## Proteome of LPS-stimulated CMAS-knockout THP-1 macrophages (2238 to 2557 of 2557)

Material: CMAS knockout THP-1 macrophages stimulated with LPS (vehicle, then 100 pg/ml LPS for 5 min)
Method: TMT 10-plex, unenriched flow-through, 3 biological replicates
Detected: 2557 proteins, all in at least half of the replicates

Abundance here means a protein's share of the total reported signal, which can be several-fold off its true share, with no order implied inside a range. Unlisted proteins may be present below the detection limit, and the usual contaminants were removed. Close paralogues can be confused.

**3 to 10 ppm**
Peroxisomal acyl-coenzyme A oxidase 1 (ACOX1); Adenosine deaminase (ADA); Aldehyde dehydrogenase family 3 member B1 (ALDH3B1); Rho GTPase-activating protein 25 (ARHGAP25); Armadillo repeat-containing X-linked protein 3 (ARMCX3); cAMP-regulated phosphoprotein 19 (ARPP19); Activating signal cointegrator 1 complex subunit 3 (ASCC3); Probable bifunctional dTTP/UTP pyrophosphatase/methyltransferase protein (ASMTL); Tether containing UBX domain for GLUT4 (ASPSCR1); Beta-1,4-galactosyltransferase 1 (B4GALT1); BAG family molecular chaperone regulator 5 (BAG5); Cell adhesion molecule 1 (CADM1).
Coiled-coil domain-containing protein 9 (CCDC9); HLA class II histocompatibility antigen gamma chain (CD74); Parafibromin (CDC73); Cyclin-dependent kinase 2 (CDK2/CDK3); CCAAT/enhancer-binding protein zeta (CEBPZ); Charged multivesicular body protein 7 (CHMP7); CLIP-associating protein 2 (CLASP2); Methylosome subunit pICln (CLNS1A); Conserved oligomeric Golgi complex subunit 3 (COG3); Coatomer subunit gamma-2 (COPG2); COP9 signalosome complex subunit 8 (COPS8); Copine-2 (CPNE2).
Protein disulfide isomerase CRELD2 (CRELD2); Cytohesin-4 (CYTH4); Disabled homolog 2 (DAB2); Lipoamide acyltransferase component of branched-chain alpha-keto acid dehydrogenase complex, mitochondrial (DBT); ATP-dependent RNA helicase DDX54 (DDX54); Dynamin-1 (DNM1); tRNA-dihydrouridine(47) synthase [NAD(P)(+)]-like (DUS3L); Enhancer of mRNA-decapping protein 3 (EDC3); Selenocysteine-specific elongation factor (EEFSEC); EH domain-binding protein 1-like protein 1 (EHBP1L1); ETS-related transcription factor Elf-1 (ELF1); Echinoderm microtubule-associated protein-like 2 (EML2).
Epidermal growth factor receptor substrate 15-like 1 (EPS15L1); Exocyst complex component 8 (EXOC8); Exosome complex component RRP45 (EXOSC9); Protein FAM114A2 (FAM114A2); Tyrosine-protein kinase Fgr (FGR); Peptidyl-prolyl cis-trans isomerase FKBP2 (FKBP2); GA-binding protein alpha chain (GABPA); Glycine amidinotransferase, mitochondrial (GATM); Geranylgeranyl pyrophosphate synthase (GGPS1); GRB10-interacting GYF protein 2 (GIGYF2); Mannose-1-phosphate guanylyltransferase regulatory subunit alpha (GMPPA); Golgi reassembly-stacking protein 2 (GORASP2).
G-rich sequence factor 1 (GRSF1); Gasdermin-D (GSDMD); Glycogen synthase kinase-3 alpha (GSK3A); Maleylacetoacetate isomerase (GSTZ1); Glycogen [starch] synthase, muscle (GYS1); Very-long-chain (3R)-3-hydroxyacyl-CoA dehydratase 3 (HACD3); Haloacid dehalogenase-like hydrolase domain-containing protein 2 (HDHD2); Heparan sulfate 2-O-sulfotransferase 1 (HS2ST1); Immunoglobulin-binding protein 1 (IGBP1); Iron-responsive element-binding protein 2 (IREB2); Bifunctional arginine demethylase and lysyl-hydroxylase JMJD6 (JMJD6); Jupiter microtubule associated homolog 2 (JPT2).
LanC-like protein 2 (LANCL2); La-related protein 4B (LARP4B); LEM domain-containing protein 2 (LEMD2); LIM domain-containing protein 1 (LIMD1); U6 snRNA-associated Sm-like protein LSm7 (LSM7); Mitogen-activated protein kinase kinase kinase 20 (MAP3K20); MAP/microtubule affinity-regulating kinase 3 (MARK3); LRP chaperone MESD (MESD); Alpha-1,6-mannosyl-glycoprotein 2-beta-N-acetylglucosaminyltransferase (MGAT2); Large ribosomal subunit protein uL11m (MRPL11); Large ribosomal subunit protein mL37 (MRPL37); Large ribosomal subunit protein mL41 (MRPL41).
Large ribosomal subunit protein uL29m (MRPL47); Small ribosomal subunit protein uS17m (MRPS17); Diphosphomevalonate decarboxylase (MVD); NEDD8-activating enzyme E1 regulatory subunit (NAE1); Serine/threonine-protein kinase Nek7 (NEK7); Negative elongation factor A (NELFA); Negative elongation factor E (NELFE); Protein NipSnap homolog 3A (NIPSNAP3A); Nucleolar complex protein 3 homolog (NOC3L); Nucleolar complex protein 4 homolog (NOC4L); Nucleolar protein 58 (NOP58); Neuroplastin (NPTN).
Bis(5'-nucleosyl)-tetraphosphatase [asymmetrical] (NUDT2); Diphosphoinositol polyphosphate phosphohydrolase 1 (NUDT3); Nuclear pore complex protein Nup85 (NUP85); Oxysterol-binding protein-related protein 9 (OSBPL9); 2',5'-phosphodiesterase 12 (PDE12); PDZ and LIM domain protein 2 (PDLIM2); Proline-, glutamic acid- and leucine-rich protein 1 (PELP1); Phosphoacetylglucosamine mutase (PGM3); GPI-anchor transamidase component PIGT (PIGT); Phosphatidylinositol 3-kinase regulatory subunit alpha (PIK3R1); DNA-directed RNA polymerase II subunit RPB3 (POLR2C); Serine/threonine-protein phosphatase 2A 56 kDa regulatory subunit alpha isoform (PPP2R5A).
Serine/threonine-protein phosphatase 6 regulatory subunit 3 (PPP6R3); 5'-AMP-activated protein kinase catalytic subunit alpha-1 (PRKAA1); Proteasome assembly chaperone 2 (PSMG2); Rab-like protein 3 (RABL3); Probable arginine--tRNA ligase, mitochondrial (RARS2); Mitochondrial Rho GTPase 2 (RHOT2); E3 ubiquitin-protein ligase RNF213 (RNF213); Ribosomal RNA-processing protein 8 (RRP8); Serine--tRNA ligase, mitochondrial (SARS2); Protein transport protein Sec24A (SEC24A); Selenide, water dikinase 1 (SEPHS1); Solute carrier family 12 member 9 (SLC12A9).
Mitochondrial 2-oxoglutarate/malate carrier protein (SLC25A11); SWI/SNF-related matrix-associated actin-dependent regulator of chromatin subfamily E member 1 (SMARCE1); Nonsense-mediated mRNA decay factor SMG9 (SMG9); Stromal interaction molecule 1 (STIM1); Transcription elongation factor SPT6 (SUPT6H); Synapse-associated protein 1 (SYAP1); Protein THEMIS2 (THEMIS2); Transmembrane protein 126A (TMEM126A); Tumor necrosis factor alpha-induced protein 8 (TNFAIP8); Target of EGR1 protein 1 (TOE1); Tetratricopeptide repeat protein 39B (TTC39B); Gamma-tubulin complex component 2 (TUBGCP2).
Alpha-taxilin (TXLNA); Ubiquitin-conjugating enzyme E2 Z (UBE2Z); UBX domain-containing protein 4 (UBXN4); Uridine-cytidine kinase 2 (UCK2); UDP-glucose 6-dehydrogenase (UGDH); Ubiquitin carboxyl-terminal hydrolase 8 (USP8); Vesicle-associated membrane protein 3 (VAMP3/VAMP2); Guanine nucleotide exchange factor VAV3 (VAV3); Protein virilizer homolog (VIRMA); WASH complex subunit 4 (WASHC4); WW domain-binding protein 11 (WBP11); pre-mRNA 3' end processing protein WDR33 (WDR33).
WD repeat-containing protein 82 (WDR82); Pre-mRNA-splicing regulator WTAP (WTAP); Zinc finger and BTB domain-containing protein 7A (ZBTB7A); DBIRD complex subunit ZNF326 (ZNF326).

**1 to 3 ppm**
Protein AATF (AATF); Abl interactor 1 (ABI1); 3-ketoacyl-CoA thiolase, peroxisomal (ACAA1); Acetyl-CoA carboxylase 1 (ACACA); A-kinase anchor protein 8-like (AKAP8L); Mitochondrial 10-formyltetrahydrofolate dehydrogenase (ALDH1L2); Anaphase-promoting complex subunit 4 (ANAPC4); AP-1 complex subunit sigma-2 (AP1S2); AT-rich interactive domain-containing protein 3A (ARID3A); Beta-arrestin-2 (ARRB2); Autophagy-related protein 16-1 (ATG16L1); BRISC and BRCA1-A complex member 1 (BABAM1); BAG family molecular chaperone regulator 1 (BAG1); D-beta-hydroxybutyrate dehydrogenase, mitochondrial (BDH1); Bridge-like lipid transfer protein family member 1 (BLTP1); Bromodomain-containing protein 2 (BRD2); Cyclin-dependent kinase 5 (CDK5); Coiled-coil-helix-coiled-coil-helix domain-containing protein 2 (CHCHD2/CHCHD2P9); Charged multivesicular body protein 3 (CHMP3); Probable cytosolic iron-sulfur protein assembly protein CIAO1 (CIAO1); CCR4-NOT transcription complex subunit 2 (CNOT2); CCR4-NOT transcription complex subunit 3 (CNOT3); Coilin (COIL); Cytochrome c oxidase subunit 5A, mitochondrial (COX5A); Cleavage and polyadenylation specificity factor subunit 3 (CPSF3); Cleavage stimulation factor subunit 2 tau variant (CSTF2T); Diacylglycerol lipase-beta (DAGLB); Dynactin subunit 5 (DCTN5).
Sphingolipid delta(4)-desaturase DES1 (DEGS1); Dehydrogenase/reductase SDR family member 7 (DHRS7); Pre-mRNA-splicing factor ATP-dependent RNA helicase DHX16 (DHX16); DNA (cytosine-5)-methyltransferase 3A (DNMT3A); E3 ubiquitin-protein ligase DTX3L (DTX3L); Polycomb protein EED (EED); Histone-lysine N-methyltransferase EHMT2 (EHMT2); Echinoderm microtubule-associated protein-like 4 (EML4); Epsin-1 (EPN1); Exocyst complex component 1 (EXOC1); FAS-associated death domain protein (FADD); FH1/FH2 domain-containing protein 1 (FHOD1); Fibronectin type III domain-containing protein 3B (FNDC3B); Glutamate--cysteine ligase regulatory subunit (GCLM); Guanine nucleotide-binding protein subunit beta-4 (GNB4); Golgi SNAP receptor complex member 2 (GOSR2); Glycogenin-1 (GYG1); HEAT repeat-containing protein 1 (HEATR1); HEAT repeat-containing protein 3 (HEATR3); Protein Hook homolog 3 (HOOK3); Huntingtin (HTT); Insulin-degrading enzyme (IDE); Kinesin-like protein KIF28P (KIF28P); LIM domain kinase 1 (LIMK1); Leucyl-cystinyl aminopeptidase (LNPEP); Lipoma-preferred partner (LPP); Leucine-rich repeat and calponin homology domain-containing protein 4 (LRCH4); Leucine-rich repeat-containing protein 40 (LRRC40).
Microtubule-actin cross-linking factor 1, isoforms 1/2/3/4/5 (MACF1); Malonyl-CoA-acyl carrier protein transacylase, mitochondrial (MCAT); Midasin (MDN1); MOB-like protein phocein (MOB4); M-phase phosphoprotein 8 (MPHOSPH8); 3-mercaptopyruvate sulfurtransferase (MPST); Large ribosomal subunit protein uL3m (MRPL3); Large ribosomal subunit protein mL45 (MRPL45); Small ribosomal subunit protein mS35 (MRPS35); Mitochondrial carrier homolog 1 (MTCH1); NAD kinase 2, mitochondrial (NADK2); Arylamine N-acetyltransferase 1 (NAT1); Negative elongation factor C/D (NELFCD); Cysteine desulfurase (NFS1); Nuclear transcription factor Y subunit alpha (NFYA); Na(+)/H(+) exchange regulatory cofactor NHE-RF1 (NHERF1); NIF3-like protein 1 (NIF3L1); MKI67 FHA domain-interacting nucleolar phosphoprotein (NIFK); Nucleolar protein 9 (NOP9); Uridine diphosphate glucose pyrophosphatase NUDT14 (NUDT14); 2'-5'-oligoadenylate synthase 1 (OAS1); Opioid growth factor receptor-like protein 1 (OGFRL1); Proteasomal ATPase-associated factor 1 (PAAF1); PDZ and LIM domain protein 1 (PDLIM1); Sister chromatid cohesion protein PDS5 homolog A (PDS5A); Pyridoxal-dependent decarboxylase domain-containing protein 1 (PDXDC1); DNA-directed RNA polymerase II subunit RPB1 (POLR2A); Liprin-beta-1 (PPFIBP1).
U4/U6 small nuclear ribonucleoprotein Prp3 (PRPF3); Phosphoribosyl pyrophosphate synthase-associated protein 2 (PRPSAP2); Protein PRRC2C (PRRC2C); Paxillin (PXN); Pyrroline-5-carboxylate reductase 3 (PYCR3); Queuosine 5'-phosphate N-glycosylase/hydrolase (QNG1); Guanine nucleotide exchange factor for Rab-3A (RAB3IL1); DNA repair protein RAD50 (RAD50); RAF proto-oncogene serine/threonine-protein kinase (RAF1); Ran-binding protein 6 (RANBP6); Ran-binding protein 9 (RANBP9); Ras-related protein Rap-2b (RAP2B/RAP2A); RanBP-type and C3HC4-type zinc finger-containing protein 1 (RBCK1); RNA-binding protein 34 (RBM34); Reticulophagy regulator 3 (RETREG3); Ribonuclease P protein subunit p30 (RPP30); Regulation of nuclear pre-mRNA domain-containing protein 1B (RPRD1B); Ribonucleoside-diphosphate reductase subunit M2 B (RRM2B); Protein SCAF11 (SCAF11); SR-related and CTD-associated factor 4 (SCAF4); SEC23-interacting protein (SEC23IP); Protein transport protein Sec24B (SEC24B); Serpin B10 (SERPINB10); Electrogenic aspartate/glutamate antiporter SLC25A13, mitochondrial (SLC25A13); Kanadaptin (SLC4A1AP); SWI/SNF-related matrix-associated actin-dependent regulator of chromatin subfamily D member 2 (SMARCD2/SMARCD3); Transcription factor Sp3 (SP3); Steroid receptor RNA activator 1 (SRA1).
Serine/threonine-protein kinase 24 (STK24); Polycomb protein SUZ12 (SUZ12); Transforming acidic coiled-coil-containing protein 1 (TACC1); Translational activator of cytochrome c oxidase 1 (TACO1); TRAF family member-associated NF-kappa-B activator (TANK); Threonine--tRNA ligase, mitochondrial (TARS2); TBC1 domain family member 5 (TBC1D5); TBC1 domain family member 9B (TBC1D9B); Testis-expressed protein 10 (TEX10); Testis-expressed protein 264 (TEX264); THO complex subunit 1 (THOC1); Mitochondrial import inner membrane translocase subunit Tim9 (TIMM9); Triokinase/FMN cyclase (TKFC); Transmembrane protein 209 (TMEM209); DNA topoisomerase 2-alpha (TOP2A); Two pore channel protein 1 (TPCN1); Trafficking protein particle complex subunit 12 (TRAPPC12); Thyroid receptor-interacting protein 6 (TRIP6); Elongation factor Ts, mitochondrial (TSFM); Tetratricopeptide repeat protein 38 (TTC38); Tetratricopeptide repeat protein 39C (TTC39C); Thioredoxin domain-containing protein 17 (TXNDC17); Non-receptor tyrosine-protein kinase TYK2 (TYK2); TYRO protein tyrosine kinase-binding protein (TYROBP); Upstream stimulatory factor 1 (USF1); Utrophin (UTRN); WD repeat and FYVE domain-containing protein 1 (WDFY1); WD repeat-containing protein 43 (WDR43).
Protein Wiz (WIZ); Cytoplasmic 60S subunit biogenesis factor ZNF622 (ZNF622); Zinc-regulated GTPase metalloprotein activator 1A (ZNG1A/ZNG1B/ZNG1E/…).

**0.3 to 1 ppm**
Short-chain specific acyl-CoA dehydrogenase, mitochondrial (ACADS); LisH domain-containing protein ARMC9 (ARMC9); Arf-GAP with SH3 domain, ANK repeat and PH domain-containing protein 1 (ASAP1); Caspase-8 (CASP8); Chromobox protein homolog 1 (CBX1); CCR4-NOT transcription complex subunit 9 (CNOT9); Quinone oxidoreductase-like protein 1 (CRYZL1); Catenin delta-1 (CTNND1).
RNA polymerase-associated protein CTR9 homolog (CTR9); Spliceosome-associated protein CWC15 homolog (CWC15); ATP-dependent RNA helicase DDX24 (DDX24); ATP-dependent RNA helicase DHX8 (DHX8); Exosome complex component RRP4 (EXOSC2); ADP-ribosylation factor-binding protein GGA1 (GGA1); Guanine nucleotide-binding protein-like 3 (GNL3); Golgi integral membrane protein 4 (GOLIM4).
Glycogen synthase kinase-3 beta (GSK3B); HEAT repeat-containing protein 5B (HEATR5B); Heat shock 70 kDa protein 14 (HSPA14); Serine protease HTRA2, mitochondrial (HTRA2); Influenza virus NS1A-binding protein (IVNS1ABP); Cytochrome c oxidase subunit 1 (MT-CO1); Myeloid differentiation primary response protein MyD88 (MYD88); Serine/threonine-protein phosphatase PP1-beta catalytic subunit (PPP1CB).
Phostensin (PPP1R18); Polyglutamine-binding protein 1 (PQBP1); Paired amphipathic helix protein Sin3a (SIN3A); Src kinase-associated phosphoprotein 2 (SKAP2); Synergin gamma (SYNRG); Protein TASOR (TASOR); Mitochondrial import receptor subunit TOM22 homolog (TOMM22); E3 ubiquitin-protein ligase UBR5 (UBR5).
Solute carrier family 53 member 1 (XPR1); Zinc finger RNA-binding protein (ZFR).

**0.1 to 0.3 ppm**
Activating signal cointegrator 1 complex subunit 2 (ASCC2); Docking protein 1 (DOK1); Small ribosomal subunit protein uS11m (MRPS11); Sigma non-opioid intracellular receptor 1 (SIGMAR1); Transcription factor Sp1 (SP1); Trafficking protein particle complex subunit 13 (TRAPPC13); Zinc finger protein 638 (ZNF638).